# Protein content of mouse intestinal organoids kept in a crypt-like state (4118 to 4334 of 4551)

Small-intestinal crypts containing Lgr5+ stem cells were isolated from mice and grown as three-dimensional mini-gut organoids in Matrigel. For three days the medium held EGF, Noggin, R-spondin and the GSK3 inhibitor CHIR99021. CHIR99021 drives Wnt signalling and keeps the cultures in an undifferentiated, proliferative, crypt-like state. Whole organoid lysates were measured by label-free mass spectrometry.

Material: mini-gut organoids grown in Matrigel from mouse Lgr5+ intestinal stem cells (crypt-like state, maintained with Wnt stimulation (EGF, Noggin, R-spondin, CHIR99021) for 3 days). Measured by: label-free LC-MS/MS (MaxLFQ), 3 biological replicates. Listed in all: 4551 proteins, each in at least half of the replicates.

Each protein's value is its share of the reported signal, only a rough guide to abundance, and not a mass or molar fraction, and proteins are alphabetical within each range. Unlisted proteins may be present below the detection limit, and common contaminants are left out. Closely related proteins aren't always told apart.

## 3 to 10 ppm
A1cf (APOBEC1 complementation factor); Abcc2 (ATP-binding cassette sub-family C member 2); Abhd3 (Phospholipase ABHD3); Acp3 (Prostatic acid phosphatase); Adipor2 (Adiponectin receptor protein 2); Antkmt (Adenine nucleotide translocase lysine N-methyltransferase); Arfrp1 (ADP-ribosylation factor-related protein 1); Arnt (Aryl hydrocarbon receptor nuclear translocator); Ascc2 (Activating signal cointegrator 1 complex subunit 2); Brd3 (Bromodomain-containing protein 3); Bud13 (BUD13 homolog); Cdc42bpg (Serine/threonine-protein kinase MRCK gamma); Cdk13 (Cyclin-dependent kinase 13); Ces1e (Carboxylesterase 1E); Chek2 (Serine/threonine-protein kinase Chk2).
Chtf18 (Chromosome transmission fidelity protein 18 homolog); Ciao2a (Cytosolic iron-sulfur assembly component 2A); Cnot10 (CCR4-NOT transcription complex subunit 10); Cnot7 (CCR4-NOT transcription complex subunit 7); Commd8 (COMM domain-containing protein 8); Cutc (Copper homeostasis protein cutC homolog); Dhx32 (Putative pre-mRNA-splicing factor ATP-dependent RNA helicase DHX32); Dmap1 (DNA methyltransferase 1-associated protein 1); Dnajc1 (DnaJ homolog subfamily C member 1); Dop1b (Protein DOP1B); Dpp9 (Dipeptidyl peptidase 9); Ehf (ETS homologous factor); Eipr1 (EARP and GARP complex-interacting protein 1); Erbb2/Erbb4 (Receptor tyrosine-protein kinase erbB-2); Farp2 (FERM, ARHGEF and pleckstrin domain-containing protein 2).
Fosl2 (Fos-related antigen 2); Galt (Galactose-1-phosphate uridylyltransferase); Gca (Grancalcin); Gpat3 (Glycerol-3-phosphate acyltransferase 3); Grcc10 (Protein C10); Grk3/Grk2 (G protein-coupled receptor kinase 3); Gtpbp3 (5-taurinomethyluridine-[tRNA] synthase subunit GTPB3, mitochondrial); Itprid2 (Protein ITPRID2); Itsn2 (Intersectin-2); Kif21a/Kif21b (Kinesin-like protein KIF21A); Lactb (Serine beta-lactamase-like protein LACTB, mitochondrial); Lemd2 (LEM domain-containing protein 2); Lmf1 (Lipase maturation factor 1); Mbd3 (Methyl-CpG-binding domain protein 3); Mbnl2 (Muscleblind-like protein 2).
Mbp (Myelin basic protein); Mcm3ap (Germinal-center associated nuclear protein); Med17 (Mediator of RNA polymerase II transcription subunit 17); Med18 (Mediator of RNA polymerase II transcription subunit 18); Med24 (Mediator of RNA polymerase II transcription subunit 24); Mgat1 (Alpha-1,3-mannosyl-glycoprotein 2-beta-N-acetylglucosaminyltransferase); Morf4l2 (Mortality factor 4-like protein 2); Mrpl34 (Large ribosomal subunit protein bL34m); Mtres1 (Mitochondrial transcription rescue factor 1); Muc4 (Mucin-4); Nadsyn1 (Glutamine-dependent NAD(+) synthetase); Nepro (Nucleolus and neural progenitor protein); Neu1 (Sialidase-1); Nol4l (Nucleolar protein 4-like); Npc1 (NPC intracellular cholesterol transporter 1).
Nsun5 (28S rRNA (cytosine-C(5))-methyltransferase); Pank3 (Pantothenate kinase 3); Pank4 (4'-phosphopantetheine phosphatase); Pdcd2 (Programmed cell death protein 2); Phf14 (PHD finger protein 14); Pigu (GPI-anchor transamidase component PIGU); Pip4p1 (Type 1 phosphatidylinositol 4,5-bisphosphate 4-phosphatase); Plod2 (Procollagen-lysine,2-oxoglutarate 5-dioxygenase 2); Pnliprp2 (Pancreatic lipase-related protein 2); Polr2i (DNA-directed RNA polymerase II subunit RPB9); Ppfibp1 (Liprin-beta-1); Prcp (Lysosomal Pro-X carboxypeptidase); Prorp (Mitochondrial ribonuclease P catalytic subunit); Pttg1ip (Pituitary tumor-transforming gene 1 protein-interacting protein); Q8R3Y5 (Uncharacterized protein C19orf47 homolog).
Rab24 (Ras-related protein Rab-24); Rab43 (Ras-related protein Rab-43); Rab4a (Ras-related protein Rab-4A); Rab4b (Ras-related protein Rab-4B); Rbm5 (RNA-binding protein 5); Relch (RAB11-binding protein RELCH); Rnf128 (E3 ubiquitin-protein ligase RNF128); Saal1 (Protein SAAL1); Sec22a (Vesicle-trafficking protein SEC22a); Serpinh1 (Serpin H1); Slc27a2 (Long-chain fatty acid transport protein 2); Slc35f6 (Solute carrier family 35 member F6); Slc7a6os (Probable RNA polymerase II nuclear localization protein SLC7A6OS); Slc7a7 (Y+L amino acid transporter 1); Slx9 (Ribosome biogenesis protein SLX9 homolog).
Smarcd1 (SWI/SNF-related matrix-associated actin-dependent regulator of chromatin subfamily D member 1); Smyd3 (Histone-lysine N-methyltransferase SMYD3); Taok1 (Serine/threonine-protein kinase TAO1); Tdg (G/T mismatch-specific thymine DNA glycosylase); Tinagl1 (Tubulointerstitial nephritis antigen-like); Tmem160 (Transmembrane protein 160); Tmem230 (Transmembrane protein 230); Tprkb (EKC/KEOPS complex subunit Tprkb); Tspan31/Tspan13 (Tetraspanin-31); Txndc15 (Thioredoxin domain-containing protein 15); Ube2e1/Ube2e2/Ube2e3 (Ubiquitin-conjugating enzyme E2 E1); Ube2h (Ubiquitin-conjugating enzyme E2 H); Ube2j1 (Ubiquitin-conjugating enzyme E2 J1); Ubp1 (Upstream-binding protein 1); Usp48 (Ubiquitin carboxyl-terminal hydrolase 48).
Usp8 (Ubiquitin carboxyl-terminal hydrolase 8); Vma21 (Vacuolar ATPase assembly integral membrane protein Vma21); Vnn1 (Pantetheinase); Vsig1 (V-set and immunoglobulin domain-containing protein 1); Wnk1/Wnk4 (Serine/threonine-protein kinase WNK1); Ydjc (Carbohydrate deacetylase); Znf593 (Zinc finger protein 593); Zng1 (Zinc-regulated GTPase metalloprotein activator 1); Zwilch (Protein zwilch homolog).

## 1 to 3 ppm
Adam17 (Disintegrin and metalloproteinase domain-containing protein 17); Agmo (Alkylglycerol monooxygenase); Amfr (E3 ubiquitin-protein ligase AMFR); Anapc2 (Anaphase-promoting complex subunit 2); Ascc1 (Activating signal cointegrator 1 complex subunit 1); Cdc20 (Cell division cycle protein 20 homolog); Ces1d (Carboxylesterase 1D); Chkb (Choline/ethanolamine kinase); Cip2a (Protein CIP2A); Clk3 (Dual specificity protein kinase CLK3); Crat (Carnitine O-acetyltransferase); Creg1 (Protein CREG1); Dapk3 (Death-associated protein kinase 3); Dhx33 (ATP-dependent RNA helicase DHX33); Dmac2l (ATP synthase subunit s, mitochondrial); Endog (Endonuclease G, mitochondrial); Entpd7 (Ectonucleoside triphosphate diphosphohydrolase 7); Ep400 (E1A-binding protein p400); Ergic2 (Endoplasmic reticulum-Golgi intermediate compartment protein 2); Exog (Nuclease EXOG, mitochondrial); Eya3 (Protein phosphatase EYA3).
Fahd2a (Oxaloacetate tautomerase Fahd2a, mitochondrial); Fhl3 (Four and a half LIM domains protein 3); Fmnl1 (Formin-like protein 1); Foxa1/Foxa3 (Hepatocyte nuclear factor 3-alpha); G6pc3 (Glucose-6-phosphatase 3); Glce (D-glucuronyl C5-epimerase); Gnpda1 (Glucosamine-6-phosphate deaminase 1); Hectd1 (E3 ubiquitin-protein ligase HECTD1); Hmbox1 (Homeobox-containing protein 1); Irgq (Immunity-related GTPase family Q protein); Itpk1 (Inositol-tetrakisphosphate 1-kinase); Kyat1 (Kynurenine--oxoglutarate transaminase 1); Lamtor2 (Ragulator complex protein LAMTOR2); Lancl1 (Glutathione S-transferase LANCL1); Lztfl1 (Leucine zipper transcription factor-like protein 1); Lzts2 (Leucine zipper putative tumor suppressor 2); Mau2 (MAU2 chromatid cohesion factor homolog); Mecp2 (Methyl-CpG-binding protein 2); Med12 (Mediator of RNA polymerase II transcription subunit 12); Mep1b (Meprin A subunit beta); Mgat3 (Beta-1,4-mannosyl-glycoprotein 4-beta-N-acetylglucosaminyltransferase).
Mgat5 (Alpha-1,6-mannosylglycoprotein 6-beta-N-acetylglucosaminyltransferase A); Msln (Mesothelin); Naaa (N-acylethanolamine-hydrolyzing acid amidase); Nacc1 (Nucleus accumbens-associated protein 1); Nadk (NAD kinase); Naip2 (Baculoviral IAP repeat-containing protein 1b); Ncapd3 (Condensin-2 complex subunit D3); Ncapg2 (Condensin-2 complex subunit G2); Nhlrc3 (NHL repeat-containing protein 3); Nmi (N-myc-interactor); Nsd2 (Histone-lysine N-methyltransferase NSD2); Nudt14 (Uridine diphosphate glucose pyrophosphatase NUDT14); Ovca2 (Esterase OVCA2); Pbld2 (Phenazine biosynthesis-like domain-containing protein 2); Pde5a (cGMP-specific 3',5'-cyclic phosphodiesterase); Pfkfb4 (6-phosphofructo-2-kinase/fructose-2,6-bisphosphatase 4); Pigo (GPI ethanolamine phosphate transferase 3, catalytic subunit); Pigw (Glucosaminyl-phosphatidylinositol-acyltransferase PIGW); Plbd1 (Phospholipase B-like 1); Pm20d1 (N-fatty-acyl-amino acid synthase/hydrolase PM20D1); Polr1f (DNA-directed RNA polymerase I subunit RPA43).
Pop4 (Ribonuclease P protein subunit p29); Ppp1r13l (RelA-associated inhibitor); Q3TQI7 (Splicing factor C9orf78 homolog); Q3U6N9 (UPF0488 protein C8orf33 homolog); Q6PIU9 (Uncharacterized protein FLJ45252 homolog); Qrsl1 (Glutamyl-tRNA(Gln) amidotransferase subunit A, mitochondrial); R3hcc1/Cyp2w1 (R3H and coiled-coil domain-containing protein 1); Rab27a (Ras-related protein Rab-27A); Rbpms (RNA-binding protein with multiple splicing); Retreg2 (Reticulophagy regulator 2); Rint1 (RAD50-interacting protein 1); Rnasel (2-5A-dependent ribonuclease); Rpp14 (Ribonuclease P protein subunit p14); Rps6ka4 (Ribosomal protein S6 kinase alpha-4); Rps6ka5 (Ribosomal protein S6 kinase alpha-5); Selenos (Selenoprotein S); Sfswap (Splicing factor, suppressor of white-apricot homolog); Slu7 (Pre-mRNA-splicing factor SLU7); Smc6 (Structural maintenance of chromosomes protein 6); Ssbp3 (Single-stranded DNA-binding protein 3); Sult2b1 (Sulfotransferase 2B1).
Synrg (Synergin gamma); Sytl2 (Synaptotagmin-like protein 2); Tbp/Tbpl2 (TATA-box-binding protein); Tcf12/Tcf4 (Transcription factor 12); Tdrd3 (Tudor domain-containing protein 3); Terf2ip (Telomeric repeat-binding factor 2-interacting protein 1); Tex15 (Testis-expressed protein 15); Tmub1 (Transmembrane and ubiquitin-like domain-containing protein 1); Tp53rkb (EKC/KEOPS complex subunit Tp53rkb); Tubb6 (Tubulin beta-6 chain); Ube2o ((E3-independent) E2 ubiquitin-conjugating enzyme UBE2O); Ubr2 (E3 ubiquitin-protein ligase UBR2); Vdr (Vitamin D3 receptor); Vps16 (Vacuolar protein sorting-associated protein 16 homolog); Vps37c (Vacuolar protein sorting-associated protein 37C); Washc3 (WASH complex subunit 3); Zmym2 (Zinc finger MYM-type protein 2); Znf148 (Zinc finger protein 148); Znf800 (Zinc finger protein 800).